**uspA, Universal stress protein A, Escherichia coli [P0AED0]**

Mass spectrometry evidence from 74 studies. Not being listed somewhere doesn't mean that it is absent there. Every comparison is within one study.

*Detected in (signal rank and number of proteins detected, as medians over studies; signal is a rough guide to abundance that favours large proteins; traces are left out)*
* cultured cells (Escherichia coli with Escherichia phage hildybeyeler) — no. 210 of 2400 (1 study)
* adhered cells — no. 180 of 1000 (1 study)
* cultured cells (Escherichia coli with Eggerthella lenta) — no. 210 of 1300 (1 study)
* cultured cells — no. 240 of 1600 (63 studies, middle half 150 to 410)
* cultured cells (Escherichia coli with Piromyces finnis) — no. 240 of 1600 (1 study)
* cultured cells (Escherichia coli with Escherichia virus T7) — no. 640 of 2700 (1 study)
* biofilm — no. 790 of 2100 (2 studies, 290 to 1300)
* SNU-C5 cells (Homo sapiens with Escherichia coli) — no. 5300 of 9100 (1 study)

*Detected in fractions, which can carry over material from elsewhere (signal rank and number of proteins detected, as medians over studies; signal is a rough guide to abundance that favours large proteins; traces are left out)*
* cultured cells, soluble fraction — no. 130 of 2100 (1 study)
* cultured cells, extracellular vesicles — no. 86 of 750 (1 study)
* culture medium (Escherichia phage lambda with Escherichia coli) — no. 170 of 1500 (1 study)
* cultured cells, soluble high molecular weight fraction — no. 230 of 1800 (1 study)
* cultured cells, protein aggregates — no. 380 of 2400 (1 study)
* cultured cells, insoluble fraction — no. 380 of 2000 (2 studies, 270 to 480)
* cultured cells, inclusion bodies — no. 310 of 1100 (1 study)
* cultured cells, membrane vesicles, gradient fraction 8 — no. 580 of 2000 (1 study)

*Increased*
* pta mutant vs wild type, in Escherichia coli cells: 1.8-fold (n=3)
* stationary phase (22 h) vs exponential phase (3 h), in Escherichia coli BLR(DE3) cells grown in Luria Bertani broth: 2.2-fold (n=5)
* tolC ybjP double deletion vs wild type, stationary phase, in Escherichia coli BW25113 cells grown in Mueller Hinton broth, stationary phase: 1.7-fold (n=3)
* Resc4 expression vs natural metC expression, in soluble fraction of E. coli delta metC cells grown in minimal medium to stationary phase: 1.5-fold (n=3)
* EPEC-0 infection (2 h) vs uninfected, in human SNU-C5 colorectal cancer cells: 6.9-fold (n=2)
* EPEC-1 infection (2 h) vs uninfected, in human SNU-C5 colorectal cancer cells: 36-fold (n=2)
* EPEC-2 infection (2 h) vs uninfected, in human SNU-C5 colorectal cancer cells: 27-fold (n=2)
* EPEC-1 TirAA infection (2 h) vs uninfected, in human SNU-C5 colorectal cancer cells: 43-fold (n=2)

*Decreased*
* periplasmic hGH production (DsbA signal peptide) vs empty vector, in Escherichia coli W3110 Δrha cells carrying a rhamnose-inducible expression vector, grown in LB: 7.5-fold (n=3)
* periplasmic hGH production (Hbp signal peptide) vs empty vector, in Escherichia coli W3110 Δrha cells carrying a rhamnose-inducible expression vector, grown in LB: 7.8-fold (n=3)
* periplasmic hGH production (OmpA signal peptide) vs empty vector, in Escherichia coli W3110 Δrha cells carrying a rhamnose-inducible expression vector, grown in LB: 5.5-fold (n=3)
* periplasmic hGH production (PhoA signal peptide) vs empty vector, in Escherichia coli W3110 Δrha cells carrying a rhamnose-inducible expression vector, grown in LB: 10-fold (n=3)
* 90 min outgrowth vs stationary phase (0 min), in Escherichia coli K-12 cells growing in LB: 5.5-fold (n=2)
* miaA deletion vs wild type, in extraintestinal pathogenic Escherichia coli strain UTI89 grown in LB to mid-log phase: 1.7-fold (n=3)
* nitroxoline-resistant mutant M10 vs wild type, in Escherichia coli ATCC 25922 grown to early stationary phase in Mueller-Hinton broth: 1.6-fold (n=4)
* K4M-derived strains (cnFDH) vs K4e parent (psFDH), during mevalonate production, in formatotrophic engineered Escherichia coli strains carrying a mevalonate pathway plasmid, grown on formate and glucose: 2.1-fold (n=4)
* corramycin (0.125x MIC) vs DMSO, in Escherichia coli ATCC 25922 cells grown in LB to early stationary phase: 2.4-fold (n=4)
* K4M* strain vs K4e parental strain, during mevalonate production, in engineered formatotrophic Escherichia coli K4 strains carrying the mevalonate pathway plasmid: 2.3-fold (n=4)
* evolved K4Me1 vs K4e parental strain, during mevalonate production, in engineered formatotrophic Escherichia coli K4 strains carrying the mevalonate pathway plasmid: 2.4-fold (n=4)
* evolved K4Me2 vs K4e parental strain, during mevalonate production, in engineered formatotrophic Escherichia coli K4 strains carrying the mevalonate pathway plasmid: 1.8-fold (n=4)
* K4M* strain vs K4e parental strain, in engineered formatotrophic Escherichia coli K4 strains: 2.2-fold (n=3); this study has 2 more such comparisons
* glucose plus casamino acids vs glucose only, wild type, in Escherichia coli BW25113 cells grown in M9 minimal medium: 1.7-fold (n=3)
* glucose plus casamino acids vs glucose only, strain LY177, in Escherichia coli cells grown in M9 minimal medium: 1.9-fold (n=3)

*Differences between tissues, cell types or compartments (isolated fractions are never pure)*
* Tris/Triton X-100-soluble fraction vs Tris-soluble fraction, in Escherichia coli K-12 MG1655 cells grown in LB to early stationary phase: 1.9-fold higher (n=3)
* outer membrane vesicles vs parent whole bacteria, in Escherichia coli cultured cells: 52-fold higher (n=3)